# PROS1 – Vitamin K-dependent protein S, Canis lupus

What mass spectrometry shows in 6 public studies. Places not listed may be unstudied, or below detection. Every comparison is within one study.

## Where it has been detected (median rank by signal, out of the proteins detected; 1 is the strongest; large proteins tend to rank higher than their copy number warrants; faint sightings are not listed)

  bone | no. 36 of 110 (1 study)
  cerebrospinal fluid | no. 110 of 1000 (1 study)
  blood plasma | no. 57 of 220 (1 study)
  mammary tumor | no. 1400 of 2000 (1 study)

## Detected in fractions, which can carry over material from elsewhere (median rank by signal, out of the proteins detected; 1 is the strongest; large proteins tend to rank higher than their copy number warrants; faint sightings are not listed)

  cerebrospinal fluid, extracellular vesicles | no. 49 of 1300 (1 study)
  blood serum, depleted of abundant proteins | no. 32 of 370 (1 study)
  cerebrospinal fluid, SEC fraction 4 | no. 58 of 1100 (1 study)
  cerebrospinal fluid, SEC fraction 5 | no. 63 of 1200 (1 study)
  cerebrospinal fluid, depleted of abundant proteins | no. 90 of 1100 (1 study)

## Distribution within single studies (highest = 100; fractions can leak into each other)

  fractions of cerebrospinal fluid: SEC fraction 4 100, extracellular vesicles 91, SEC fraction 5 66, depleted of abundant proteins 60, down to whole 43

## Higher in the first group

  albumin-depleted serum of dogs with precursor-targeted immune-mediated anemia | after splenectomy vs before splenectomy | 2-fold (n=4)

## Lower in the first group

  serum of domestic dogs | complicated babesiosis vs healthy | 1.3-fold (n=14)

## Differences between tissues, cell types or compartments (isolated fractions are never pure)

  pooled cerebrospinal fluid from dogs | SEC fraction 3 (EV-enriched) vs intact CSF | 2.3-fold higher (n=3)